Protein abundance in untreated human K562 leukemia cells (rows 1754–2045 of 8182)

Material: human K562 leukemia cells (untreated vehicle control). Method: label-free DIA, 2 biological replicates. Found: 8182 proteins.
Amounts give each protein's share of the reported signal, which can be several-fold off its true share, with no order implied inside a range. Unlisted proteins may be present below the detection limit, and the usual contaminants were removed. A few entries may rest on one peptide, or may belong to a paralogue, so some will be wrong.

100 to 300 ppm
Apoptotic chromatin condensation inducer in the nucleus (ACIN1); Centrosome-associated protein ALMS1 (ALMS1); Anaphase-promoting complex subunit 2 (ANAPC2); AP-3 complex subunit beta-1 (AP3B1); F-actin-capping protein subunit alpha-2 (CAPZA2); Copper chaperone for superoxide dismutase (CCS); Beta-catenin-like protein 1 (CTNNBL1); Lysosomal protective protein (CTSA); Dystrophin (DMD); Translation initiation factor eIF2B subunit alpha (EIF2B1); Zinc phosphodiesterase ELAC protein 2 (ELAC2); Granule associated Rac and RHOG effector protein 1 (GARRE1); Glutaryl-CoA dehydrogenase, mitochondrial (GCDH); Glucocorticoid modulatory element-binding protein 1 (GMEB1); Guanine nucleotide-binding protein G(i) subunit alpha-3 (GNAI3); Guanine nucleotide-binding protein-like 1 (GNL1); Gametocyte-specific factor 1 (GTSF1); HBS1-like protein (HBS1L); Beta-mannosidase (MANBA); Nipped-B-like protein (NIPBL); Nucleotide triphosphate diphosphatase NUDT15 (NUDT15).
Pyruvate carboxylase, mitochondrial (PC); Membrane-associated progesterone receptor component 1 (PGRMC1); PHD finger protein 6 (PHF6); DNA polymerase eta (POLH); cAMP-dependent protein kinase type I-alpha regulatory subunit (PRKAR1A); Serine/threonine-protein kinase PRP4 homolog (PRP4K); PSME3-interacting protein (PSME3IP1); Rab GTPase-activating protein 1 (RABGAP1); Cell cycle checkpoint protein RAD17 (RAD17); DNA repair protein RAD50 (RAD50); RAF proto-oncogene serine/threonine-protein kinase (RAF1); Large ribosomal subunit protein eL30 (RPL30); Spliceosome associated factor 3, U4/U6 recycling protein (SART3); Translocation protein SEC62 (SEC62); NAD-dependent protein deacylase sirtuin-5, mitochondrial (SIRT5); Solute carrier family 2, facilitated glucose transporter member 1 (SLC2A1); Small nuclear ribonucleoprotein Sm D1 (SNRPD1); Superoxide dismutase [Mn], mitochondrial (SOD2); Signal recognition particle receptor subunit alpha (SRPRA); Syntaxin-binding protein 3 (STXBP3); Transcription initiation factor TFIID subunit 7 (TAF7).
Tapasin (TAPBP); Tubulin-specific chaperone E (TBCE); Tripartite motif-containing protein 44 (TRIM44); Ubiquitin-conjugating enzyme E2 A (UBE2A); E3 ubiquitin-protein ligase UBR2 (UBR2); Centromere/kinetochore protein zw10 homolog (ZW10).

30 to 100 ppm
Acetyl-CoA acetyltransferase, cytosolic (ACAT2); Golgi resident protein GCP60 (ACBD3); Aminoacylase-1 (ACY1); A-kinase anchor protein 8-like (AKAP8L); Ankyrin repeat domain-containing protein 13B (ANKRD13B); AP-1 complex subunit mu-1 (AP1M1); AP-2 complex subunit mu (AP2M1); ADP-ribosylation factor GTPase-activating protein 2 (ARFGAP2); Rho GTPase-activating protein 17 (ARHGAP17); Rho GTPase-activating protein 21 (ARHGAP21); Activating signal cointegrator 1 complex subunit 3 (ASCC3); Serine/threonine-protein kinase ATR (ATR); Ataxin-2-like protein (ATXN2L); Ataxin-7 (ATXN7); Barrier-to-autointegration factor (BANF1); Dual E2 ubiquitin-conjugating enzyme/E3 ubiquitin-protein ligase BIRC6 (BIRC6); Ribosome biogenesis protein BMS1 homolog (BMS1); Ester hydrolase C11orf54 (C11orf54); Uncharacterized protein C19orf44 (C19orf44); Coiled-coil and C2 domain-containing protein 1A (CC2D1A); Cell division cycle and apoptosis regulator protein 1 (CCAR1); CD99 antigen (CD99).
Hsp90 co-chaperone Cdc37-like 1 (CDC37L1); Cell division control protein 45 homolog (CDC45); Centrosomal protein CEP57L1 (CEP57L1); Coiled-coil-helix-coiled-coil-helix domain-containing protein 2 (CHCHD2); Calcium homeostasis endoplasmic reticulum protein (CHERP); Calcineurin B homologous protein 1 (CHP1); Cytoskeleton-associated protein 4 (CKAP4); Clathrin light chain B (CLTB); Carboxymethylenebutenolidase homolog (CMBL); CCHC-type zinc finger nucleic acid binding protein (CNBP); Coatomer subunit epsilon (COPE); Serine/threonine-protein phosphatase CPPED1 (CPPED1); CREB-binding protein (CREBBP); Citrate synthase, mitochondrial (CS); Cleavage stimulation factor subunit 3 (CSTF3); Catenin delta-1 (CTNND1); NADH-cytochrome b5 reductase 3 (CYB5R3); Dynactin subunit 1 (DCTN1); Probable ATP-dependent RNA helicase DHX37 (DHX37); DnaJ homolog subfamily B member 6 (DNAJB6); DnaJ homolog subfamily C member 11 (DNAJC11); Aspartyl aminopeptidase (DNPEP).
Dedicator of cytokinesis protein 11 (DOCK11); Dipeptidyl peptidase 2 (DPP7); Dipeptidyl peptidase 9 (DPP9); Dr1-associated corepressor (DRAP1); Elongation factor-like GTPase 1 (EFL1); Peroxisomal bifunctional enzyme (EHHADH); Translation initiation factor eIF2B subunit epsilon (EIF2B5); Eukaryotic translation initiation factor 3 subunit M (EIF3M); Eukaryotic translation initiation factor 6 (EIF6); Elongin-C (ELOC); Echinoderm microtubule-associated protein-like 4 (EML4); Endoplasmic reticulum-Golgi intermediate compartment protein 1 (ERGIC1); Exocyst complex component 1 (EXOC1); Protein FAM114A2 (FAM114A2); Protein FAM136A (FAM136A); Protein FAM50A (FAM50A); Protocadherin Fat 1 (FAT1); Peptidyl-prolyl cis-trans isomerase FKBP8 (FKBP8); Peptidyl-prolyl cis-trans isomerase FKBP9 (FKBP9); Protein flightless-1 homolog (FLII); Fibronectin (FN1); Polypeptide N-acetylgalactosaminyltransferase 1 (GALNT1).
Glutamyl-tRNA(Gln) amidotransferase subunit B, mitochondrial (GATB); Intron Large complex component GCFC2 (GCFC2); GRB10-interacting GYF protein 2 (GIGYF2); Beta-galactosidase (GLB1); mRNA export factor GLE1 (GLE1); Glutaredoxin-3 (GLRX3); Ganglioside GM2 activator (GM2A); Bifunctional UDP-N-acetylglucosamine 2-epimerase/N-acetylmannosamine kinase (GNE); Gephyrin (GPHN); COP9 signalosome complex subunit 1 (GPS1); General transcription factor IIH subunit 2-like protein (GTF2H2C); Glycogen [starch] synthase, muscle (GYS1); Hydroxyacyl-coenzyme A dehydrogenase, mitochondrial (HADH); Holocytochrome c-type synthase (HCCS); Host cell factor 1 (HCFC1); Vigilin (HDLBP); Probable helicase with zinc finger domain (HELZ); Hemogen (HEMGN); Protein HGH1 homolog (HGH1); Adenosine 5'-monophosphoramidase HINT1 (HINT1); 3-hydroxy-3-methylglutaryl-coenzyme A reductase (HMGCR); NF-kappa-B essential modulator (IKBKG).
Integrin-linked kinase-associated serine/threonine phosphatase 2C (ILKAP); Inositol-trisphosphate 3-kinase A (ITPKA); Inositol-trisphosphate 3-kinase C (ITPKC); Uncharacterized protein KIAA1143 (KIAA1143); Kinesin-like protein KIF23 (KIF23); Lysine-rich nucleolar protein 1 (KNOP1); Importin subunit alpha-5 (KPNA1); Large subunit GTPase 1 homolog (LSG1); U6 snRNA-associated Sm-like protein LSm3 (LSM3); Endoplasmic reticulum mannosyl-oligosaccharide 1,2-alpha-mannosidase (MAN1B1); MAP7 domain-containing protein 1 (MAP7D1); Protein MEMO1 (MEMO1); Protein ENL (MLLT1); MMS19 nucleotide excision repair protein homolog (MMS19); Protein MMS22-like (MMS22L); Small ribosomal subunit protein mS27 (MRPS27); Methylenetetrahydrofolate reductase (NADPH) (MTHFR); Phosphatidylinositol-3,5-bisphosphate 3-phosphatase MTMR6 (MTMR6); Glutamine-dependent NAD(+) synthetase (NADSYN1); Nuclear prelamin A recognition factor (NARF); Nuclear receptor corepressor 1 (NCOR1); NADH dehydrogenase [ubiquinone] iron-sulfur protein 7, mitochondrial (NDUFS7).
Neurofilament heavy polypeptide (NEFH); Merlin (NF2); Nischarin (NISCH); Notchless protein homolog 1 (NLE1); Nucleoside diphosphate kinase 3 (NME3); U3 small nucleolar RNA-associated protein NOL7 (NOL7); Nucleolar MIF4G domain-containing protein 1 (NOM1); COUP transcription factor 2 (NR2F2); Non-structural maintenance of chromosomes element 3 homolog (NSMCE3); Cytosolic purine 5'-nucleotidase (NT5C2); FMR1-interacting protein NUFIP2 (NUFIP2); Numb-like protein (NUMBL); Nuclear pore complex protein Nup205 (NUP205); 2-oxoglutarate dehydrogenase complex component E1 (OGDH); Platelet-activating factor acetylhydrolase IB subunit alpha1 (PAFAH1B3); P antigen family member 5 (PAGE5); Poly(A) polymerase alpha (PAPOLA); Protein PBDC1 (PBDC1); Protein pelota homolog (PELO); Xaa-Pro dipeptidase (PEPD); Serine/threonine-protein phosphatase PGAM5, mitochondrial (PGAM5); PHD finger-like domain-containing protein 5A (PHF5A).
Phosphatidylinositol 4-kinase type 2-alpha (PI4K2A); E3 SUMO-protein ligase PIAS2 (PIAS2); E3 SUMO-protein ligase PIAS4 (PIAS4); Phosphatidylinositol 5-phosphate 4-kinase type-2 alpha (PIP4K2A); Phosphatidylinositol 5-phosphate 4-kinase type-2 beta (PIP4K2B); PITH domain-containing protein 1 (PITHD1); E3 ubiquitin-protein ligase Praja-2 (PJA2); Phosphomannomutase 2 (PMM2); DNA polymerase epsilon catalytic subunit A (POLE); DNA-directed RNA polymerase I subunit RPA34 (POLR1G); DNA-directed RNA polymerase II subunit RPB2 (POLR2B); DNA-directed RNA polymerase III subunit RPC1 (POLR3A); DNA-directed RNA polymerase III subunit RPC8 (POLR3H); Periphilin-1 (PPHLN1); Peptidyl-prolyl cis-trans isomerase E (PPIE); Peptidyl-prolyl cis-trans isomerase G (PPIG); Peptidyl-prolyl cis-trans isomerase-like 1 (PPIL1); Protein phosphatase 1H (PPM1H); E3 ubiquitin-protein ligase PPP1R11 (PPP1R11); Protein phosphatase 1 regulatory subunit 14A (PPP1R14A); Lysosomal thioesterase PPT2 (PPT2); Polyglutamine-binding protein 1 (PQBP1).
cAMP-dependent protein kinase catalytic subunit beta (PRKACB); Endothelial protein C receptor (PROCR); Ribose-phosphate pyrophosphokinase 2 (PRPS2); Protein PRRC2A (PRRC2A); Proteasome subunit beta type-1 (PSMB1); 26S proteasome non-ATPase regulatory subunit 14 (PSMD14); Proteasome assembly chaperone 1 (PSMG1); Proline/serine-rich coiled-coil protein 1 (PSRC1); Receptor-type tyrosine-protein phosphatase F (PTPRF); Receptor-type tyrosine-protein phosphatase S (PTPRS); Transcriptional regulator protein Pur-beta (PURB); Pseudouridylate synthase 1 homolog (PUS1); Pseudouridylate synthase 7 homolog (PUS7); Pseudouridylate synthase PUS7L (PUS7L); Ras-related C3 botulinum toxin substrate 1 (RAC1); Ras association domain-containing protein 5 (RASSF5); RNA-binding protein 27 (RBM27); RNA-binding protein 4 (RBM4); Reticulocalbin-1 (RCN1); Rho-related GTP-binding protein RhoC (RHOC); Receptor-interacting serine/threonine-protein kinase 1 (RIPK1); mRNA cap guanine-N(7) methyltransferase (RNMT).
RNA-binding region-containing protein 3 (RNPC3); U3 small nucleolar RNA-interacting protein 2 (RRP9); RUN and FYVE domain-containing protein 2 (RUFY2); Deoxynucleoside triphosphate triphosphohydrolase SAMHD1 (SAMHD1); Scavenger receptor cysteine-rich domain-containing protein SCART1 (SCART1); Stearoyl-CoA desaturase (SCD); Selenocysteine insertion sequence-binding protein 2 (SECISBP2); Septin-7 (SEPTIN7); Splicing factor 3A subunit 2 (SF3A2); Sedoheptulokinase (SHPK); Serine/threonine-protein kinase SIK2 (SIK2); Mitochondrial adenyl nucleotide antiporter SLC25A24 (SLC25A24); Kanadaptin (SLC4A1AP); Sodium-dependent multivitamin transporter (SLC5A6); SWI/SNF-related matrix-associated actin-dependent regulator of chromatin subfamily E member 1 (SMARCE1); U5 small nuclear ribonucleoprotein 40 kDa protein (SNRNP40); Sorting nexin-4 (SNX4); Kinetochore protein Spc24 (SPC24); Signal peptidase complex subunit 2 (SPCS2); Signal peptidase complex subunit 3 (SPCS3); Spatacsin (SPG11); Spectrin alpha chain, erythrocytic 1 (SPTA1).
StAR-related lipid transfer protein 3 (STARD3); Signal transducer and activator of transcription 5B (STAT5B); Double-stranded RNA-binding protein Staufen homolog 1 (STAU1); Serine/threonine-protein kinase 11-interacting protein (STK11IP); Stomatin-like protein 2, mitochondrial (STOML2); E3 ubiquitin-protein ligase CHIP (STUB1); TBC1 domain family member 5 (TBC1D5); Dimethyladenosine transferase 1, mitochondrial (TFB1M); 52 kDa repressor of the inhibitor of the protein kinase (THAP12); THO complex subunit 2 (THOC2); Thimet oligopeptidase (THOP1); Tight junction protein 1 (TJP1); Translation machinery-associated protein 16 (TMA16); Transmembrane emp24 domain-containing protein 7 (TMED7); Transmembrane protein 214 (TMEM214); Target of EGR1 protein 1 (TOE1); Thiopurine S-methyltransferase (TPMT); Protein-tyrosine sulfotransferase 2 (TPST2); Targeting protein for Xklp2 (TPX2); TNF receptor-associated factor 2 (TRAF2); CCA tRNA nucleotidyltransferase 1, mitochondrial (TRNT1); Tubulin gamma-1 chain (TUBG1).
Thymidylate synthase (TYMS); Ubiquitin-associated protein 2 (UBAP2); Ubiquitin-conjugating enzyme E2 E2 (UBE2E2); E3 ubiquitin-protein ligase UBR5 (UBR5); E3 UFM1-protein ligase 1 (UFL1); Protein unc-13 homolog D (UNC13D); Ubiquitin carboxyl-terminal hydrolase 25 (USP25); Ubiquitin carboxyl-terminal hydrolase 28 (USP28); Ubiquitin carboxyl-terminal hydrolase 48 (USP48); SUMO-specific isopeptidase USPL1 (USPL1); U3 small nucleolar RNA-associated protein 14 homolog A (UTP14A); Small subunit processome component 20 homolog (UTP20); Utrophin (UTRN); Protein VAC14 homolog (VAC14); Vacuolar protein sorting-associated protein 33A (VPS33A); VPS35 endosomal protein-sorting factor-like (VPS35L); Actin-binding protein WASF2 (WASF2); WD repeat-containing protein 44 (WDR44); ATPase WRNIP1 (WRNIP1); Exportin-T (XPOT); Ubiquitin thioesterase OTU1 (YOD1); YTH domain-containing family protein 3 (YTHDF3).
Zinc finger CCCH domain-containing protein 11A (ZC3H11A); Zinc finger C3H1 domain-containing protein (ZFC3H1).